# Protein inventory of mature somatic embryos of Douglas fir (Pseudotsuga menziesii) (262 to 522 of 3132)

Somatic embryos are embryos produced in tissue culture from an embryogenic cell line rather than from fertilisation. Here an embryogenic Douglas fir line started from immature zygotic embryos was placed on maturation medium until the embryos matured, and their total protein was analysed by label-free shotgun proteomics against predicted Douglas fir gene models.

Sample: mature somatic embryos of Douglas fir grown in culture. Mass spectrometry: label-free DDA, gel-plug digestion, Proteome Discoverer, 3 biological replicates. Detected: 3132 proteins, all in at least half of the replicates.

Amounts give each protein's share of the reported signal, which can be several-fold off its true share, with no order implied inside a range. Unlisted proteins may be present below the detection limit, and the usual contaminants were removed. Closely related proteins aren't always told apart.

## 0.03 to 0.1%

| gene or accession | protein |
| --- | --- |
| PSME_00000001-RA | Superoxide dismutase |
| PSME_00000044-RA | protein argonaute 1-like isoform X1 |
| PSME_00000066-RA | Glucose-6-phosphate isomerase, cytosolic 1 |
| PSME_00000104-RA | glutamate decarboxylase 1 |
| PSME_00000112-RA | oligouridylate-binding protein 1-like isoform X2 |
| PSME_00000126-RA | methylmalonate-semialdehyde dehydrogenase |
| PSME_00000147-RA | aldo-keto reductase family 4 member C9 |
| PSME_00000258-RA | 60S ribosomal protein L14-1 |
| PSME_00000400-RA | 60S ribosomal protein L21-1 |
| PSME_00000513-RA | protein DJ-1 homolog D-like isoform X2 |
| PSME_00000537-RA | ruBisCO large subunit-binding protein subunit alpha isoform X1 |
| PSME_00000556-RA | aldehyde dehydrogenase family protein |
| PSME_00000594-RA | putative 4-hydroxy-4-methyl-2-oxoglutarate aldolase 2 |
| PSME_00000620-RA | probable aldehyde dehydrogenase |
| PSME_00000777-RA | 40S ribosomal protein S7-like |
| PSME_00001071-RA | alcohol dehydrogenase 1 |
| PSME_00001090-RA | clathrin heavy chain 1-like |
| PSME_00001162-RA | sucrose synthase 2 |
| PSME_00001167-RA | LOW QUALITY PROTEIN: 3-isopropylmalate dehydratase large subunit-like |
| PSME_00001196-RA | proteasome subunit beta type-5 |
| PSME_00001582-RA | succinyl-CoA ligase |
| PSME_00001652-RA | NADH dehydrogenase |
| PSME_00001765-RA | guanosine nucleotide diphosphate dissociation inhibitor 2 |
| PSME_00001771-RA | eukaryotic translation initiation factor 5A-3 |
| PSME_00001820-RA | probable transaldolase |
| PSME_00002021-RA | serine carboxypeptidase-like 45 |
| PSME_00002055-RA | pyruvate dehydrogenase E1 component subunit beta-2, mitochondrial |
| PSME_00002058-RA | UTP--glucose-1-phosphate uridylyltransferase-like |
| PSME_00002235-RA | RNA-binding protein Nova-1 isoform X2 |
| PSME_00002291-RA | 60S ribosomal protein L27a-3 |
| PSME_00002345-RA | aspartate aminotransferase, mitochondrial |
| PSME_00002432-RA | ATPase family AAA domain-containing protein 3-like |
| PSME_00002450-RA | heterogeneous nuclear ribonucleoprotein 1 |
| PSME_00002552-RA | universal stress protein A-like protein |
| PSME_00002665-RA | poly |
| PSME_00002671-RA | 60S ribosomal protein L23a-like |
| PSME_00002971-RA | lysine--tRNA ligase-like isoform X1 |
| PSME_00003134-RA | WD-40 repeat-containing protein MSI4-like |
| PSME_00003477-RA | probable protein phosphatase 2C 76 |
| PSME_00003773-RA | malate synthase, glyoxysomal |
| PSME_00003831-RA | formin-1 isoform X1 |
| PSME_00003877-RA | sucrose synthase 2 |
| PSME_00004177-RA | V-type proton ATPase catalytic subunit A |
| PSME_00004179-RA | coiled-coil domain-containing protein 18-like |
| PSME_00004339-RA | 11-beta-hydroxysteroid dehydrogenase 1B |
| PSME_00004725-RA | beta-fructofuranosidase, insoluble isoenzyme CWINV1 isoform X1 |
| PSME_00005065-RA | protein disulfide isomerase-like 2-3 |
| PSME_00005306-RA | aconitate hydratase, cytoplasmic |
| PSME_00005336-RA | dynamin-2A-like |
| PSME_00005341-RA | chaperone protein ClpB1 |
| PSME_00005464-RA | peroxiredoxin-2B-like |
| PSME_00005636-RA | pyrophosphate--fructose 6-phosphate 1-phosphotransferase subunit beta |
| PSME_00005683-RA | calreticulin-like |
| PSME_00005711-RA | not_annotated |
| PSME_00005860-RA | eukaryotic peptide chain release factor GTP-binding subunit, putative |
| PSME_00005876-RA | protein transport protein SEC31 homolog B |
| PSME_00006155-RA | probable Xaa-Pro aminopeptidase P |
| PSME_00006168-RA | Diphosphomevalonate decarboxylase |
| PSME_00006277-RA | LOW QUALITY PROTEIN: acidic leucine-rich nuclear phosphoprotein 32-related protein-like |
| PSME_00006340-RA | Nucleic acid-binding, OB-fold-like protein |
| PSME_00006609-RA | heterogeneous nuclear ribonucleoprotein 1 |
| PSME_00006612-RA | polypyrimidine tract-binding protein homolog 3-like isoform X1 |
| PSME_00006653-RA | 3-ketoacyl-CoA thiolase 2, peroxisomal isoform X1 |
| PSME_00006693-RA | putative transferase CAF17 homolog, mitochondrial isoform X1 |
| PSME_00007238-RA | embryonic protein DC-8-like |
| PSME_00007301-RA | 60S ribosomal protein L35a-3-like |
| PSME_00007653-RA | 40S ribosomal protein S19-3 |
| PSME_00007787-RA | malonyl-CoA-acyl carrier protein transacylase, mitochondrial |
| PSME_00007892-RA | 3-hydroxyisobutyryl-CoA hydrolase-like protein 3, mitochondrial |
| PSME_00008210-RA | histone H2A.1 |
| PSME_00008453-RA | heat shock 70 kDa protein-like |
| PSME_00008711-RA | proteasome subunit alpha type-2-B |
| PSME_00008887-RA | probable mitochondrial-processing peptidase subunit beta |
| PSME_00008973-RA |  |
| PSME_00009118-RA | embryonic protein DC-8 isoform X1 |
| PSME_00009233-RA | superoxide dismutase |
| PSME_00009333-RA | UBP1-associated protein 2B-like |
| PSME_00009432-RA | histone H2B.3 |
| PSME_00009433-RA | histone H2B |
| PSME_00010082-RA | tropinone reductase homolog At1g07440-like isoform X2 |
| PSME_00010083-RA | tropinone reductase homolog At1g07440-like isoform X1 |
| PSME_00010289-RA | succinate dehydrogenase |
| PSME_00010295-RA | catalase isozyme 2-like |
| PSME_00010312-RA | pyruvate dehydrogenase, putative |
| PSME_00010533-RA | 60S ribosomal protein L18-2-like |
| PSME_00010569-RA | proteasome subunit alpha type-3-like |
| PSME_00010968-RA | T-complex protein 1 subunit gamma |
| PSME_00011002-RA | 26S proteasome non-ATPase regulatory subunit 2 homolog A |
| PSME_00011075-RA | chaperonin CPN60-2, mitochondrial |
| PSME_00011076-RA | proteasome subunit alpha type-6 |
| PSME_00011156-RA | peroxisomal fatty acid beta-oxidation multifunctional protein MFP2 |
| PSME_00011205-RA | alcohol dehydrogenase 1 |
| PSME_00011261-RA | patellin-3-like |
| PSME_00011481-RA | late embryogenesis abundant protein Lea14-A |
| PSME_00011991-RA | actin-like |
| PSME_00011993-RA | aspartate--tRNA ligase, cytoplasmic |
| PSME_00012344-RA | cysteine proteinase 15A |
| PSME_00012515-RA | LOW QUALITY PROTEIN: alpha-glucan phosphorylase, H isozyme-like |
| PSME_00012516-RA | alpha-glucan phosphorylase, H isozyme-like |
| PSME_00012533-RA | 40S ribosomal protein S2-2-like |
| PSME_00012606-RA | NAP1-related protein 2-like |
| PSME_00012836-RA | intracellular hyaluronan-binding protein 4 isoform X1 |
| PSME_00012859-RA | DEAD-box ATP-dependent RNA helicase 35 |
| PSME_00013059-RA | Aminopeptidase N |
| PSME_00013240-RA | NADP-dependent malic enzyme |
| PSME_00013250-RA | heterogeneous nuclear ribonucleoprotein Q isoform X2 |
| PSME_00013765-RA | aldehyde dehydrogenase family 2 member B4, mitochondrial-like |
| PSME_00013967-RA | aspartic proteinase-like protein 2 isoform X1 |
| PSME_00013995-RA | Methylenetetrahydrofolate reductase family protein |
| PSME_00014005-RA | RNA-binding family protein |
| PSME_00014266-RA | protein disulfide-isomerase like 2-1 |
| PSME_00014839-RA | ribonuclease P protein subunit p25-like protein isoform X4 |
| PSME_00014905-RA | FRIGIDA-like protein 4a |
| PSME_00014971-RA | probable voltage-gated potassium channel subunit beta |
| PSME_00015054-RA | ATP-dependent zinc metalloprotease FTSH, chloroplastic |
| PSME_00015545-RA | elongation factor Tu, mitochondrial-like isoform X1 |
| PSME_00015562-RA | nucleoside diphosphate kinase 3-like |
| PSME_00015628-RA | 60S ribosomal protein L27-3 |
| PSME_00015642-RA | staphylococcal nuclease domain-containing protein 1 |
| PSME_00015659-RA | dihydrolipoyl dehydrogenase 2, chloroplastic |
| PSME_00015941-RA | glutathione S-transferase DHAR2-like |
| PSME_00016110-RA | ruBisCO large subunit-binding protein subunit alpha |
| PSME_00016171-RA | probable RNA-binding protein 46 |
| PSME_00016191-RA | sulfite reductase |
| PSME_00016249-RA | thiamine thiazole synthase 2, chloroplastic-like |
| PSME_00016742-RA | alpha-1,4 glucan phosphorylase L isozyme, chloroplastic/amyloplastic |
| PSME_00016821-RA | 40S ribosomal protein S28 |
| PSME_00016881-RA | 40S ribosomal protein S3a-like |
| PSME_00017291-RA | formate dehydrogenase, mitochondrial |
| PSME_00017410-RA | phosphoenolpyruvate carboxykinase |
| PSME_00017712-RA | peroxisomal fatty acid beta-oxidation multifunctional protein AIM1 |
| PSME_00017716-RA | serine hydroxymethyltransferase 4-like |
| PSME_00017732-RA | coatomer subunit gamma-2 |
| PSME_00017761-RA | 40S ribosomal protein S23 |
| PSME_00017817-RA | 40S ribosomal protein S14 |
| PSME_00018088-RA | general transcription factor IIF subunit 2-like |
| PSME_00018232-RA | proteasome subunit alpha type-7 |
| PSME_00018263-RA | importin subunit alpha-1 |
| PSME_00018592-RA | FRIGIDA-like protein 3 |
| PSME_00018830-RA | L-ascorbate oxidase homolog |
| PSME_00018930-RA | mitochondrial Rho GTPase 1-like isoform X1 |
| PSME_00019022-RA | cysteine synthase |
| PSME_00019172-RA | COBW domain-containing protein 1-like |
| PSME_00019330-RA | reticulon-like protein B1 |
| PSME_00020277-RA | ATP synthase subunit O, mitochondrial-like |
| PSME_00020927-RA | glycine-rich RNA-binding protein RZ1A-like |
| PSME_00021059-RA | glucose-6-phosphate isomerase 1, chloroplastic |
| PSME_00021242-RA | pyruvate dehydrogenase E1 component subunit beta |
| PSME_00021389-RA | mitochondrial phosphate carrier protein 3, mitochondrial |
| PSME_00021535-RA | aspartate-semialdehyde dehydrogenase |
| PSME_00021596-RA | U1 small nuclear ribonucleoprotein A-like isoform X1 |
| PSME_00021791-RA | ubiquitin fusion degradation protein 1 homolog |
| PSME_00021883-RA | probable aldo-keto reductase 4 |
| PSME_00021951-RA | 40S ribosomal protein S13 |
| PSME_00022064-RA | cyprosin |
| PSME_00022177-RA | 4-coumarate--CoA ligase 2 isoform X1 |
| PSME_00022285-RA |  |
| PSME_00022365-RA | dehydroascorbate reductase family protein |
| PSME_00022650-RA | 26S protease regulatory subunit 6B homolog |
| PSME_00023024-RA | protein BOBBER 1 |
| PSME_00023043-RA | monodehydroascorbate reductase |
| PSME_00023454-RA | LRX1, putative |
| PSME_00023459-RA | serine carboxypeptidase-like |
| PSME_00023537-RA | 14 kDa zinc-binding protein |
| PSME_00023734-RA | T-complex protein 1 subunit delta-like |
| PSME_00023988-RA | protein MOTHER of FT and TF 1 |
| PSME_00024151-RA | malate dehydrogenase, glyoxysomal-like isoform X1 |
| PSME_00024428-RA | E3 ubiquitin-protein ligase UPL2 |
| PSME_00025180-RA | ATP synthase subunit beta vacuolar, putative |
| PSME_00025843-RA | syntaxin-22-like |
| PSME_00025967-RA | calreticulin-like |
| PSME_00026250-RA | Lipid transfer protein |
| PSME_00026727-RA | peroxidase 36-like |
| PSME_00026799-RA | nucleolin |
| PSME_00027089-RA | dihydrolipoyllysine-residue succinyltransferase component of 2-oxoglutarate dehydrogenase complex 2, mitochondrial-like |
| PSME_00027090-RA | dihydrolipoyllysine-residue succinyltransferase component of 2-oxoglutarate dehydrogenase complex 2, mitochondrial |
| PSME_00027247-RA | nuclear autoantigenic sperm protein |
| PSME_00027719-RA | uv excision repair protein rad23, putative |
| PSME_00027822-RA | ranBP2-type zinc finger protein At1g67325-like |
| PSME_00027910-RA | aldo-keto reductase, putative |
| PSME_00028491-RA | probable alpha-glucosidase Os06g0675700 isoform X1 |
| PSME_00028884-RA | heat shock 70 kDa protein 8 |
| PSME_00029619-RA | poly(rC)-binding protein 1-like |
| PSME_00030002-RA | phospho-2-dehydro-3-deoxyheptonate aldolase 2, chloroplastic |
| PSME_00030056-RA | luminal-binding protein 5 |
| PSME_00030956-RA | cytosolic isocitrate dehydrogenase |
| PSME_00031053-RA | polyadenylate-binding protein RBP45 isoform X1 |
| PSME_00031401-RA | probable quinone oxidoreductase |
| PSME_00031614-RA | heat shock 70 kDa protein, mitochondrial-like |
| PSME_00031818-RA | 26S proteasome non-ATPase regulatory subunit 4 homolog |
| PSME_00032139-RA | monocopper oxidase-like protein SKU5 |
| PSME_00032798-RA | small nuclear ribonucleoprotein Sm D3-like |
| PSME_00032958-RA | nucleosome assembly protein 1 |
| PSME_00033191-RA | acetyl-coenzyme A carboxylase carboxyl transferase subunit alpha, chloroplastic |
| PSME_00033216-RA | glucose-1-phosphate adenylyltransferase |
| PSME_00033267-RA | probable methionine--tRNA ligase isoform X4 |
| PSME_00033280-RA | importin alpha, putative |
| PSME_00034116-RA | nodal modulator 3 |
| PSME_00034293-RA | plastidial pyruvate kinase 2-like |
| PSME_00034333-RA | leucine aminopeptidase 1-like |
| PSME_00035217-RA | cell division cycle protein 48 homolog |
| PSME_00035279-RA | bifunctional L-3-cyanoalanine synthase/cysteine synthase 2, mitochondrial isoform X1 |
| PSME_00035611-RA | phosphoglucomutase, putative |
| PSME_00035988-RA | nucleolin |
| PSME_00036125-RA | elongation factor 1-delta-like |
| PSME_00036306-RA | basic 7S globulin 2 precursor small subunit, putative |
| PSME_00036632-RA | eukaryotic translation initiation factor isoform 4G-1-like |
| PSME_00037123-RA | dihydrolipoyllysine-residue acetyltransferase component 5 of pyruvate dehydrogenase complex, chloroplastic |
| PSME_00037338-RA | BAHD family acyltransferase, clade V |
| PSME_00037425-RA | transaldolase-like protein |
| PSME_00037505-RA | translocon-associated protein subunit alpha-like |
| PSME_00037724-RA | malate dehydrogenase, chloroplastic |
| PSME_00037795-RA | membrane steroid-binding protein 2-like |
| PSME_00037997-RA | Multiprotein bridging factor 1B |
| PSME_00038014-RA | protein couch potato-like |
| PSME_00038361-RA | methyl-CpG-binding domain-containing protein 11-like |
| PSME_00038759-RA | asparagine--tRNA ligase, cytoplasmic 1-like |
| PSME_00038984-RA | diphosphomevalonate decarboxylase-like |
| PSME_00039428-RA | DEAD-box ATP-dependent RNA helicase 53 |
| PSME_00040085-RA | NADP-dependent D-sorbitol-6-phosphate dehydrogenase |
| PSME_00040253-RA |  |
| PSME_00040367-RA | U2 small nuclear ribonucleoprotein A' isoform X2 |
| PSME_00040767-RA | 60S ribosomal protein L7-2 |
| PSME_00040896-RA | NADH dehydrogenase |
| PSME_00040999-RA | RAN GTPase-activating protein 2 |
| PSME_00041328-RA | poly(rC)-binding-like protein |
| PSME_00041420-RA | heterogeneous nuclear ribonucleoprotein A2 homolog 1 |
| PSME_00042951-RA | eukaryotic translation initiation factor 5A-2-like |
| PSME_00043453-RA | nuclear transport factor 2 |
| PSME_00044328-RA | 14-3-3-like protein |
| PSME_00044858-RA | CBS domain-containing protein DDB_G0289609-like |
| PSME_00044960-RA | 4-hydroxyphenylpyruvate dioxygenase |
| PSME_00045055-RA | putative 4-hydroxy-4-methyl-2-oxoglutarate aldolase 3 |
| PSME_00046202-RA | histone H2A variant |
| PSME_00046263-RA | probable E3 ubiquitin-protein ligase ARI2 |
| PSME_00047208-RA | glycine-rich RNA-binding protein 3, mitochondrial |
| PSME_00047236-RA | probable phosphoglucomutase-2 isoform X3 |
| PSME_00047616-RA | glutaredoxin |
| PSME_00047747-RA | serine hydroxymethyltransferase 4 |
| PSME_00047885-RA | erlin-2-B |
| PSME_00047906-RA | ferredoxin--NADP reductase, putative |
| PSME_00048172-RA | citrin precursor |
| PSME_00048212-RA |  |
| PSME_00048485-RA | peroxiredoxin-2F, mitochondrial isoform X1 |
| PSME_00049527-RA | eukaryotic initiation factor 4A-14 |
| PSME_00049805-RA |  |
| PSME_00050706-RA |  |
| PSME_00050958-RA | acetylornithine aminotransferase, mitochondrial-like |
| PSME_00051304-RA | actin-7-like isoform X1 |
| PSME_00051999-RA | naringenin,2-oxoglutarate 3-dioxygenase-like |
| PSME_00052218-RA | probable polygalacturonase non-catalytic subunit JP650 |
| PSME_00053194-RA | phosphoserine aminotransferase 2, chloroplastic-like, partial |
| PSME_00053512-RA | 3-oxo-Delta(4,5)-steroid 5-beta-reductase |
| PSME_00054279-RA | pathogenesis-related protein PR-4-like |
| PSME_00054428-RA | proteasome subunit alpha type-1-B |
| PSME_00055015-RA | 6-phosphogluconate dehydrogenase, decarboxylating 1, chloroplastic-like isoform X3 |
| PSME_00055106-RA |  |
| PSME_00055339-RA | probable glutathione S-transferase |
| PSME_00055738-RA | pathogenesis-related protein 5-like |
| PSME_00056021-RA | eukaryotic translation elongation factor, putative |
| PSME_00056527-RA | enolase |